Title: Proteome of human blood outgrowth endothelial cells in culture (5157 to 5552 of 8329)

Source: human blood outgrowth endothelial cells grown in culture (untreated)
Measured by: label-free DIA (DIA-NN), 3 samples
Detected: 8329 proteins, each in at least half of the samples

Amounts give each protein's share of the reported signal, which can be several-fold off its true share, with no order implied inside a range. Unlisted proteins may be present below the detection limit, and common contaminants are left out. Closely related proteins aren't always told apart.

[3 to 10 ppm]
AAR2 (Protein AAR2 homolog)
ACSL5 (Long-chain-fatty-acid--CoA ligase 5)
ACYP2 (Acylphosphatase-2)
ADCY6 (Adenylate cyclase type 6)
AGTRAP (Type-1 angiotensin II receptor-associated protein)
AHCTF1 (Protein ELYS)
AKT2 (RAC-beta serine/threonine-protein kinase)
ALDH1L1/ALDH1L2 (Cytosolic 10-formyltetrahydrofolate dehydrogenase)
ALKBH6 (Probable RNA/DNA demethylase ALKBH6)
AMN1 (Protein AMN1 homolog)
ANGPTL2 (Angiopoietin-related protein 2)
AP4M1 (AP-4 complex subunit mu-1)
APBB2 (Amyloid beta precursor protein binding family B member 2)
APOBEC3C (DNA dC->dU-editing enzyme APOBEC-3C)
APOL3 (Apolipoprotein L3)
APTX (Aprataxin)
ARAF (Serine/threonine-protein kinase A-Raf)
ARHGEF11 (Rho guanine nucleotide exchange factor 11)
ARIH2 (E3 ubiquitin-protein ligase ARIH2)
ARK2N (Protein ARK2N)
ARL15 (ADP-ribosylation factor-like protein 15)
ARR3 (Arrestin-C)
ARSL (Arylsulfatase L)
ASF1A (Histone chaperone ASF1A)
ASPM (Abnormal spindle-like microcephaly-associated protein)
ATG4A (Cysteine protease ATG4A)
ATP13A2 (Polyamine-transporting ATPase 13A2)
ATRX (Transcriptional regulator ATRX)
BAG1 (BAG family molecular chaperone regulator 1)
BMP2 (Bone morphogenetic protein 2)
BRAT1 (Integrator complex assembly factor BRAT1)
BRD3 (Bromodomain-containing protein 3)
BTAF1 (TATA-binding protein-associated factor 172)
C1D (Nuclear nucleic acid-binding protein C1D)
C6orf47 (Uncharacterized protein C6orf47)
CAMKK2 (Calcium/calmodulin-dependent protein kinase kinase 2)
CAMSAP1 (Calmodulin-regulated spectrin-associated protein 1)
CAPN7 (Calpain-7)
CARD6 (Caspase recruitment domain-containing protein 6)
CC2D1B (Coiled-coil and C2 domain-containing protein 1B)
CCDC167 (Coiled-coil domain-containing protein 167)
CCDC61 (Centrosomal protein CCDC61)
CCDC88A (Girdin)
CCM2 (Cerebral cavernous malformations 2 protein)
CCNDBP1 (Cyclin-D1-binding protein 1)
CD58 (Lymphocyte function-associated antigen 3)
CDC26 (Anaphase-promoting complex subunit CDC26)
CDK1 (Cyclin-dependent kinase 1)
CDK19 (Cyclin-dependent kinase 19)
CDKAL1 (Threonylcarbamoyladenosine tRNA methylthiotransferase)
CEP41 (Centrosomal protein of 41 kDa)
CERS1 (Ceramide synthase 1)
CFI (Complement factor I)
CHD1 (Chromodomain-helicase-DNA-binding protein 1)
CHKA (Choline kinase alpha)
CHPT1 (Cholinephosphotransferase 1)
CHST12 (Carbohydrate sulfotransferase 12)
CMTR1 (Cap-specific mRNA (nucleoside-2'-O-)-methyltransferase 1)
COBLL1 (Cordon-bleu protein-like 1)
COPZ2 (Coatomer subunit zeta-2)
CORO2B (Coronin-2B)
CPNE5 (Copine-5)
CREG1 (Protein CREG1)
CRIPT (Cysteine-rich PDZ-binding protein)
CTDNEP1 (CTD nuclear envelope phosphatase 1)
CTDSP1 (Carboxy-terminal domain RNA polymerase II polypeptide A small phosphatase 1)
CTSF (Cathepsin F)
CTU1 (Cytoplasmic tRNA 2-thiolation protein 1)
CWC27 (Spliceosome-associated protein CWC27 homolog)
CXCR4 (C-X-C chemokine receptor type 4)
CYLD (Ubiquitin carboxyl-terminal hydrolase CYLD)
DBR1 (Lariat debranching enzyme)
DCAF16 (DDB1- and CUL4-associated factor 16)
DCAF5 (DDB1- and CUL4-associated factor 5)
DDX20 (Probable ATP-dependent RNA helicase DDX20)
DDX28 (Probable ATP-dependent RNA helicase DDX28)
DDX31 (ATP-dependent DNA helicase DDX31)
DDX41 (Probable ATP-dependent RNA helicase DDX41)
DDX49 (Probable ATP-dependent RNA helicase DDX49)
DDX51 (ATP-dependent RNA helicase DDX51)
DENND6A (Protein DENND6A)
DGCR6L (Protein DGCR6L)
DHX40 (Probable ATP-dependent RNA helicase DHX40)
DIPK2A (Divergent protein kinase domain 2A)
DLEC1 (Deleted in lung and esophageal cancer protein 1)
DNAAF10 (Dynein axonemal assembly factor 10)
DNAJC21 (DnaJ homolog subfamily C member 21)
DNMT1 (DNA (cytosine-5)-methyltransferase 1)
DOCK5 (Dedicator of cytokinesis protein 5)
DPH5 (Diphthine methyl ester synthase)
DUSP22 (Dual specificity protein phosphatase 22)
E2F4 (Transcription factor E2F4)
EARS2 (Nondiscriminating glutamyl-tRNA synthetase EARS2, mitochondrial)
EDIL3 (EGF-like repeat and discoidin I-like domain-containing protein 3)
EEF2K (Eukaryotic elongation factor 2 kinase)
EFNB2 (Ephrin-B2)
EIF4EBP2 (Eukaryotic translation initiation factor 4E-binding protein 2)
ELL (RNA polymerase II elongation factor ELL)
ELP2 (Elongator complex protein 2)
EML2 (Echinoderm microtubule-associated protein-like 2)
ENPP4 (Bis(5'-adenosyl)-triphosphatase ENPP4)
EP400 (E1A-binding protein p400)
EPB41L5 (Band 4.1-like protein 5)
EPHA4 (Ephrin type-A receptor 4)
ERCC3 (General transcription and DNA repair factor IIH helicase/translocase subunit XPB)
F2R (Proteinase-activated receptor 1)
FADS1 (Acyl-CoA (8-3)-desaturase)
FAM20B (Glycosaminoglycan xylosylkinase)
FAM219A (Protein FAM219A)
FAM89B (Leucine repeat adapter protein 25)
FBXO30 (F-box only protein 30)
FBXO38 (F-box only protein 38)
FCHSD1 (F-BAR and double SH3 domains protein 1)
FCSK (L-fucose kinase)
FDX1 (Adrenodoxin, mitochondrial)
FECH (Ferrochelatase, mitochondrial)
FHIP2B (FHF complex subunit HOOK-interacting protein 2B)
FIBP (Acidic fibroblast growth factor intracellular-binding protein)
FNBP4 (Formin-binding protein 4)
GALNT10 (Polypeptide N-acetylgalactosaminyltransferase 10)
GATB (Glutamyl-tRNA(Gln) amidotransferase subunit B, mitochondrial)
GCC2 (GRIP and coiled-coil domain-containing protein 2)
GCFC2 (Intron Large complex component GCFC2)
GDF6 (Growth/differentiation factor 6)
GGNBP2 (Gametogenetin-binding protein 2)
GIMAP2 (GTPase IMAP family member 2)
GK (Glycerol kinase)
GMIP (GEM-interacting protein)
GNE (Bifunctional UDP-N-acetylglucosamine 2-epimerase/N-acetylmannosamine kinase)
GNG2 (Guanine nucleotide-binding protein G(I)/G(S)/G(O) subunit gamma-2)
GORASP1 (Golgi reassembly-stacking protein 1)
GPAT4 (Glycerol-3-phosphate acyltransferase 4)
GPATCH8 (G patch domain-containing protein 8)
GPR89A/GPR89B (Golgi pH regulator A)
GPRC5B (G-protein coupled receptor family C group 5 member B)
GTF2H3 (General transcription factor IIH subunit 3)
GTF3C2 (General transcription factor 3C polypeptide 2)
GTF3C3 (General transcription factor 3C polypeptide 3)
H1-1 (Histone H1.1)
HECTD4 (Probable E3 ubiquitin-protein ligase HECTD4)
HEXIM1 (Protein HEXIM1)
HLTF (Helicase-like transcription factor)
HPF1 (Histone PARylation factor 1)
HSD17B7 (3-keto-steroid reductase/17-beta-hydroxysteroid dehydrogenase 7)
IFI35 (Interferon-induced 35 kDa protein)
IFRD2 (Interferon-related developmental regulator 2)
IFT122 (Intraflagellar transport protein 122 homolog)
IFT22 (Intraflagellar transport protein 22 homolog)
IL4R (Interleukin-4 receptor subunit alpha)
INO80E (INO80 complex subunit E)
INTS14 (Integrator complex subunit 14)
INTS15 (Integrator complex subunit 15)
INTS7 (Integrator complex subunit 7)
IQSEC1 (IQ motif and SEC7 domain-containing protein 1)
ITPKC (Inositol-trisphosphate 3-kinase C)
KATNB1 (Katanin p80 WD40 repeat-containing subunit B1)
KCMF1 (E3 ubiquitin-protein ligase KCMF1)
KDM2A (Lysine-specific demethylase 2A)
KHNYN (Protein KHNYN)
KIAA0319L (Dyslexia-associated protein KIAA0319-like protein)
KIAA1549L (UPF0606 protein KIAA1549L)
KIF3A (Kinesin-like protein KIF3A)
KLHL18 (Kelch-like protein 18)
KLHL5 (Kelch-like protein 5)
KRI1 (Protein KRI1 homolog)
KYAT1 (Kynurenine--oxoglutarate transaminase 1)
LDLRAP1 (Low density lipoprotein receptor adapter protein 1)
LMCD1 (LIM and cysteine-rich domains protein 1)
LRIF1 (Ligand-dependent nuclear receptor-interacting factor 1)
LRRC14 (Leucine-rich repeat-containing protein 14)
LZTR1 (Leucine-zipper-like transcriptional regulator 1)
MALSU1 (Mitochondrial assembly of ribosomal large subunit protein 1)
MARK3 (MAP/microtubule affinity-regulating kinase 3)
MAX (Protein max)
MBD3 (Methyl-CpG-binding domain protein 3)
MCM2 (DNA replication licensing factor MCM2)
MCM4 (DNA replication licensing factor MCM4)
MCM6 (DNA replication licensing factor MCM6)
MED10 (Mediator of RNA polymerase II transcription subunit 10)
MED14 (Mediator of RNA polymerase II transcription subunit 14)
METTL16 (RNA N(6)-adenosine-methyltransferase METTL16)
MFN1 (Mitofusin-1)
MGAT4B (Alpha-1,3-mannosyl-glycoprotein 4-beta-N-acetylglucosaminyltransferase B)
MICB (MHC class I polypeptide-related sequence B)
MIER1 (Mesoderm induction early response protein 1)
MIOS (GATOR2 complex protein MIOS)
MKI67 (Proliferation marker protein Ki-67)
MLLT1 (Protein ENL)
MLST8 (Target of rapamycin complex subunit LST8)
MON1A (Vacuolar fusion protein MON1 homolog A)
MON1B (Vacuolar fusion protein MON1 homolog B)
MORF4L1 (Mortality factor 4-like protein 1)
MPHOSPH6 (M-phase phosphoprotein 6)
MPZL2 (Myelin protein zero-like protein 2)
MRPL10 (Large ribosomal subunit protein uL10m)
MRPL48 (Large ribosomal subunit protein mL48)
MTHFR (Methylenetetrahydrofolate reductase (NADPH))
MTMR1 (Phosphatidylinositol-3-phosphate phosphatase MTMR1)
MTMR14 (Phosphatidylinositol-3,5-bisphosphate 3-phosphatase MTMR14)
MZT2A (Mitotic-spindle organizing protein 2A)
NAA40 (N-alpha-acetyltransferase 40)
NAAA (N-acylethanolamine-hydrolyzing acid amidase)
NCAPG (Condensin complex subunit 3)
NCKIPSD (NCK-interacting protein with SH3 domain)
NDUFAF5 (Arginine-hydroxylase NDUFAF5, mitochondrial)
NECTIN1 (Nectin-1)
NEK6 (Serine/threonine-protein kinase Nek6)
NFATC1 (Nuclear factor of activated T-cells, cytoplasmic 1)
NFATC2IP (NFATC2-interacting protein)
NFKBIA (NF-kappa-B inhibitor alpha)
NGLY1 (Peptide-N(4)-(N-acetyl-beta-glucosaminyl)asparagine amidase)
NHLRC3 (NHL repeat-containing protein 3)
NHSL1 (NHS-like protein 1)
NMI (N-myc-interactor)
NMNAT1 (Nicotinamide/nicotinic acid mononucleotide adenylyltransferase 1)
NOL3 (Nucleolar protein 3)
NOTCH4 (Neurogenic locus notch homolog protein 4)
NRF1 (Nuclear respiratory factor 1)
NT5C3B (7-methylguanosine phosphate-specific 5'-nucleotidase)
NUB1 (NEDD8 ultimate buster 1)
ORMDL2 (ORM1-like protein 2)
OSBPL10 (Oxysterol-binding protein-related protein 10)
OSBPL2 (Oxysterol-binding protein-related protein 2)
OSBPL5 (Oxysterol-binding protein-related protein 5)
OTUD7B (OTU domain-containing protein 7B)
PAK1IP1 (p21-activated protein kinase-interacting protein 1)
PARD3 (Partitioning defective 3 homolog)
PBRM1 (Protein polybromo-1)
PC (Pyruvate carboxylase, mitochondrial)
PCBP4 (Poly(rC)-binding protein 4)
PDE4D (3',5'-cyclic-AMP phosphodiesterase 4D)
PEG10 (Retrotransposon-derived protein PEG10)
PGS1 (CDP-diacylglycerol--glycerol-3-phosphate 3-phosphatidyltransferase, mitochondrial)
PHF23 (PHD finger protein 23)
PHRF1 (PHD and RING finger domain-containing protein 1)
PIGO (GPI ethanolamine phosphate transferase 3, catalytic subunit)
PIKFYVE (1-phosphatidylinositol 3-phosphate 5-kinase)
PIP4P2 (Type 2 phosphatidylinositol 4,5-bisphosphate 4-phosphatase)
PITPNM1 (Membrane-associated phosphatidylinositol transfer protein 1)
PKP4 (Plakophilin-4)
PLEKHA5 (Pleckstrin homology domain-containing family A member 5)
PLPP6 (Polyisoprenoid diphosphate/phosphate phosphohydrolase PLPP6)
PNISR (Arginine/serine-rich protein PNISR)
PNKD (Probable thioesterase PNKD)
PNPLA2 (Patatin-like phospholipase domain-containing protein 2)
POLD2 (DNA polymerase delta subunit 2)
POLR1B (DNA-directed RNA polymerase I subunit RPA2)
POLR3A (DNA-directed RNA polymerase III subunit RPC1)
POMGNT1 (Protein O-linked-mannose beta-1,2-N-acetylglucosaminyltransferase 1)
PPIL2 (RING-type E3 ubiquitin-protein ligase PPIL2)
PPM1H (Protein phosphatase 1H)
PPP4R3A (Serine/threonine-protein phosphatase 4 regulatory subunit 3A)
PRAG1 (Inactive tyrosine-protein kinase PRAG1)
PRCC (Proline-rich protein PRCC)
PRKD3 (Serine/threonine-protein kinase D3)
PRPF39 (Pre-mRNA-processing factor 39)
PRXL2C (Peroxiredoxin-like 2C)
PSMB9 (Proteasome subunit beta type-9)
PSTPIP2 (Proline-serine-threonine phosphatase-interacting protein 2)
PTEN (Phosphatidylinositol 3,4,5-trisphosphate 3-phosphatase and dual-specificity protein phosphatase PTEN)
PTGS2 (Prostaglandin G/H synthase 2)
PTP4A2 (Protein tyrosine phosphatase type IVA 2)
PUM2 (Pumilio homolog 2)
PXK (PX domain-containing protein kinase-like protein)
RAB27B/RAB27A (Ras-related protein Rab-27B)
RAB43 (Ras-related protein Rab-43)
RAB6B (Ras-related protein Rab-6B)
RASAL2 (Ras GTPase-activating protein nGAP)
RBM15B (Putative RNA-binding protein 15B)
RBM24/RBM38 (RNA-binding protein 24)
RBMXL1 (RNA binding motif protein, X-linked-like-1)
RFC4 (Replication factor C subunit 4)
RHBDD2 (Rhomboid domain-containing protein 2)
RHBDF1 (Inactive rhomboid protein 1)
RIMOC1 (RAB7A-interacting MON1-CCZ1 complex subunit 1)
RMND5A (E3 ubiquitin-protein transferase RMND5A)
RNASEH2C (Ribonuclease H2 subunit C)
RPP14 (Ribonuclease P protein subunit p14)
RPS19BP1 (Active regulator of SIRT1)
RRP7A (Ribosomal RNA-processing protein 7 homolog A)
RSL24D1 (Probable ribosome biogenesis protein RLP24)
RTN4IP1 (NAD(P)H oxidoreductase RTN4IP1, mitochondrial)
SAMD9L (Sterile alpha motif domain-containing protein 9-like)
SBF2 (Myotubularin-related protein 13)
SBNO1 (Protein strawberry notch homolog 1)
SCD (Stearoyl-CoA desaturase)
SEC11C (Signal peptidase complex catalytic subunit SEC11C)
SEPTIN5 (Septin-5)
SESN2 (Sestrin-2)
SFSWAP (Splicing factor, suppressor of white-apricot homolog)
SHARPIN (Sharpin)
SHMT1 (Serine hydroxymethyltransferase, cytosolic)
SLC25A19 (Mitochondrial thiamine pyrophosphate carrier)
SLC26A11 (Sodium-independent sulfate anion transporter)
SLC35B1 (Solute carrier family 35 member B1)
SLC4A2 (Anion exchange protein 2)
SLC4A7 (Sodium bicarbonate cotransporter 3)
SMARCAD1 (SWI/SNF-related matrix-associated actin-dependent regulator of chromatin subfamily A containing DEAD/H box 1)
SMC2 (Structural maintenance of chromosomes protein 2)
SMC4 (Structural maintenance of chromosomes protein 4)
SMCHD1 (Structural maintenance of chromosomes flexible hinge domain-containing protein 1)
SMPDL3A (Cyclic GMP-AMP phosphodiesterase SMPDL3A)
SNED1 (Sushi, nidogen and EGF-like domain-containing protein 1)
SNX11 (Sorting nexin-11)
SNX19 (Sorting nexin-19)
SPOUT1 (28S rRNA (uridine-N(3))-methyltransferase)
SPRYD4 (SPRY domain-containing protein 4)
SPTY2D1 (Protein SPT2 homolog)
SQLE (Squalene monooxygenase)
SRBD1 (S1 RNA-binding domain-containing protein 1)
SRFBP1 (Serum response factor-binding protein 1)
SRXN1 (Sulfiredoxin-1)
SSH2 (Protein phosphatase Slingshot homolog 2)
SSNA1 (Microtubule nucleation factor SSNA1)
ST7 (Suppressor of tumorigenicity 7 protein)
STEEP1 (STING ER exit protein)
STK26 (Serine/threonine-protein kinase 26)
STX10 (Syntaxin-10)
SUGP1 (SURP and G-patch domain-containing protein 1)
SULF1 (Extracellular sulfatase Sulf-1)
SURF1 (Surfeit locus protein 1)
TAB1 (TGF-beta-activated kinase 1 and MAP3K7-binding protein 1)
TAB2 (TGF-beta-activated kinase 1 and MAP3K7-binding protein 2)
TAF7 (Transcription initiation factor TFIID subunit 7)
TBC1D22B (TBC1 domain family member 22B)
TBC1D8 (TBC1 domain family member 8)
TBP (TATA-box-binding protein)
TDG (G/T mismatch-specific thymine DNA glycosylase)
TECPR1 (Tectonin beta-propeller repeat-containing protein 1)
TFB2M (Dimethyladenosine transferase 2, mitochondrial)
THOC7 (THO complex subunit 7)
THSD1 (Thrombospondin type-1 domain-containing protein 1)
TIMM17B (Mitochondrial import inner membrane translocase subunit Tim17-B)
TIMM21 (Mitochondrial import inner membrane translocase subunit Tim21)
TM7SF2 (Delta(14)-sterol reductase TM7SF2)
TMEM160 (Transmembrane protein 160)
TMEM209 (Transmembrane protein 209)
TMEM35B (Transmembrane protein 35B)
TMEM44 (Transmembrane protein 44)
TMEM68 (DGAT1/2-independent enzyme synthesizing storage lipids)
TMEM9 (Proton-transporting V-type ATPase complex assembly regulator TMEM9)
TMEM9B (Transmembrane protein 9B)
TNFAIP3 (Tumor necrosis factor alpha-induced protein 3)
TNS3 (Tensin-3)
TOE1 (Target of EGR1 protein 1)
TOMM40L (Mitochondrial import receptor subunit TOM40B)
TRAFD1 (TRAF-type zinc finger domain-containing protein 1)
TRAPPC9 (Trafficking protein particle complex subunit 9)
TRMT61B (tRNA (adenine(58)-N(1))-methyltransferase, mitochondrial)
TRMU (Mitochondrial tRNA-specific 2-thiouridylase 1)
TRPC4AP (Short transient receptor potential channel 4-associated protein)
TSPAN18 (Tetraspanin-18)
TSPAN4 (Tetraspanin-4)
TSR2 (Pre-rRNA-processing protein TSR2 homolog)
TTC17 (Tetratricopeptide repeat protein 17)
TYMS (Thymidylate synthase)
UBA7 (Ubiquitin-like modifier-activating enzyme 7)
UBAC1 (Ubiquitin-associated domain-containing protein 1)
UBASH3B (Ubiquitin-associated and SH3 domain-containing protein B)
UBE2F (NEDD8-conjugating enzyme UBE2F)
UBP1 (Upstream-binding protein 1)
UBR2 (E3 ubiquitin-protein ligase UBR2)
UNG (Uracil-DNA glycosylase)
UPF3B (Regulator of nonsense transcripts 3B)
UQCC1 (Ubiquinol-cytochrome c reductase complex assembly factor 1)
URB2 (Unhealthy ribosome biogenesis protein 2 homolog)
URI1 (Unconventional prefoldin RPB5 interactor 1)
USP11 (Ubiquitin carboxyl-terminal hydrolase 11)
USP27X/USP22 (Ubiquitin carboxyl-terminal hydrolase 27)
USP40 (Ubiquitin carboxyl-terminal hydrolase 40)
UTP25 (U3 small nucleolar RNA-associated protein 25 homolog)
UTP3 (Something about silencing protein 10)
UXS1 (UDP-glucuronic acid decarboxylase 1)
VIRMA (Protein virilizer homolog)
VLDLR (Very low-density lipoprotein receptor)
WARS2 (Tryptophan--tRNA ligase, mitochondrial)
WASF3 (Actin-binding protein WASF3)
WDR45 (WD repeat domain phosphoinositide-interacting protein 4)
WDR45B (WD repeat domain phosphoinositide-interacting protein 3)
WDR46 (WD repeat-containing protein 46)
WDR54 (WD repeat-containing protein 54)
WDR81 (WD repeat-containing protein 81)
WTAP (Pre-mRNA-splicing regulator WTAP)
XPO6 (Exportin-6)
YJU2 (Splicing factor YJU2)
ZBTB8OS (Protein archease)
ZC2HC1A (Zinc finger C2HC domain-containing protein 1A)
ZDHHC3 (Palmitoyltransferase ZDHHC3)
ZFP36L1 (mRNA decay activator protein ZFP36L1)
ZFP36L2 (mRNA decay activator protein ZFP36L2)
ZFYVE16 (Zinc finger FYVE domain-containing protein 16)
ZFYVE21 (Zinc finger FYVE domain-containing protein 21)
ZNF148 (Zinc finger protein 148)
ZNF618 (Zinc finger protein 618)
ZNFX1 (NFX1-type zinc finger-containing protein 1)
ZNHIT2 (Zinc finger HIT domain-containing protein 2)